== Rattus norvegicus Grb2 (Growth factor receptor-bound protein 2) ==

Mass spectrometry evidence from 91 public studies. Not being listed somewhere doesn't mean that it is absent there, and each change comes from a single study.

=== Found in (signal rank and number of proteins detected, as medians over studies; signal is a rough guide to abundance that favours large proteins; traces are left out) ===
visual cortex  #290 of 1900 (1 study)
thymus  #520 of 3800 (1 study)
cerebral cortex  #560 of 3900 (1 study)
medial prefrontal cortex  #700 of 4500 (1 study)
nucleus accumbens  #810 of 5900 (2 studies, 360 to 1300)
hippocampus  #690 of 4200 (10 studies, middle half 590 to 780)
cultured neuronal cells  #900 of 6300 (1 study)
medial amygdala  #780 of 4500 (1 study)
cerebellum molecular layer  #840 of 5100 (1 study)
neocortex  #670 of 3300 (1 study)
cerebellar white matter  #830 of 4900 (1 study)
frontal cortex  #920 of 5800 (2 studies, 550 to 1300)
primitive heart tube  #1200 of 7100 (1 study)
trigeminal ganglion  #960 of 4800 (1 study)
spinal cord  #1100 of 5500 (4 studies, 730 to 2400)
INS-1 cells  #1000 of 5000 (1 study)
INS-1 832/13 cells  #840 of 3200 (1 study)
glomerulus  #1200 of 6200 (1 study)
oligodendrocyte precursor cells  #870 of 3400 (1 study)
NR8383 cells  #910 of 3700 (2 studies, 870 to 940)
lateral septum  #930 of 3800 (1 study)
spleen  #820 of 2600 (1 study)
brain  #950 of 3200 (9 studies, middle half 800 to 1000)
INS-1E cells  #1300 of 6300 (2 studies, 1100 to 1600)
cortical neurons  #980 of 3300 (2 studies, 900 to 1100)
heart primordium  #1500 of 7200 (1 study)
PC12 cells  #1100 of 3600 (3 studies, 510 to 1500)
lung  #1400 of 5100 (3 studies, 930 to 1400)
skeletal muscle  #1100 of 3400 (1 study)
heart  #1300 of 4300 (8 studies, middle half 840 to 1500)
RCS cells  #1100 of 3400 (1 study)
kidney tubules  #1500 of 5900 (1 study)
cardiomyocytes  #1200 of 3500 (4 studies, 890 to 1800)
C6 cells  #770 of 1300 (1 study)
right atrium  #1700 of 5700 (1 study)
left ventricle  #1700 of 5400 (1 study)
bone marrow mesenchymal stromal cells  #1900 of 7300 (1 study)
right ventricle  #1700 of 5300 (1 study)
spinal dorsal horn  #970 of 1700 (1 study)
left atrium  #1800 of 5600 (1 study)
astrocytes  #1500 of 3700 (1 study)
neurointermediate lobe of pituitary  #2100 of 7400 (2 studies, 2000 to 2200)
muscle  #950 of 1400 (1 study)
kidney  #1800 of 5100 (5 studies, 1400 to 2100)
heart ventricle  #1200 of 2100 (1 study)
colon  #1100 of 1800 (1 study)
cochlea  #1300 of 2000 (1 study)
heart left ventricle  #1700 of 3300 (4 studies, 1200 to 1900)
liver  #1700 of 3500 (10 studies, middle half 1600 to 1900)
submandibular gland  #2000 of 4700 (1 study)
cardiac fibroblasts  #1700 of 2800 (1 study)
testis  #2100 of 4200 (2 studies, 1900 to 2400)
prostate  #2600 of 3900 (1 study)
R28 cells  #2800 of 4200 (1 study)

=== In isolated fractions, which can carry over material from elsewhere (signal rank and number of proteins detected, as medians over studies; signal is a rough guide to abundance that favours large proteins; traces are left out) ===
prefrontal cortex, cytosol  #320 of 1200 (2 studies, 310 to 320)
INS-1E cells, cytoplasm  #820 of 6800 (1 study)
PC12 cells, culture medium  #500 of 1900 (1 study)
cultured neuronal cells, culture medium  #670 of 2900 (1 study)
frontal cortex, synaptosomes  #1600 of 6700 (1 study)

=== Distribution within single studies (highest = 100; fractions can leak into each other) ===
brain 100, spleen 92, lung 39, skeletal muscle 38, down to testis 11
lung 100, skeletal muscle 75, kidney 52, testis 29
fractions of INS-1E cells: cytoplasm 100, whole 37, nucleus 14, membranes 5

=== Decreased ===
doxorubicin vs saline — hearts of young Sprague-Dawley rats, males and females pooled — 1.6-fold (n=6)
thapsigargin 200 nM (24 h) vs untreated — rat INS-1E insulinoma cells — 1.3-fold (n=2)

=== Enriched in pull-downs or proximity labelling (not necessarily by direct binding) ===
AKAP2 immunoprecipitation vs control IgG — anti-AKAP2 immunoprecipitations from primary rat cardiac fibroblasts — quantified only in AKAP2 IP (n=3)

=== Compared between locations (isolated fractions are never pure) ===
synaptic vesicle fraction vs synaptosome fraction — Rattus norvegicus brain — 6.2-fold lower (n=3)
cytoplasm vs total lysate — Rattus norvegicus INS-1E cells — 2.1-fold higher (n=3)
membrane fraction vs total lysate — Rattus norvegicus INS-1E cells — 9.7-fold lower (n=3)
nucleus vs total lysate — Rattus norvegicus INS-1E cells — 2.7-fold lower (n=3)
liver vs brain — Rattus norvegicus — 4.3-fold lower (n=8, technical repeats)
lung vs kidney — Rattus norvegicus — 1.8-fold higher (n=4)
leg muscle vs kidney — Rattus norvegicus — 1.6-fold higher (n=4)
testis vs kidney — Rattus norvegicus — 1.7-fold lower (n=4)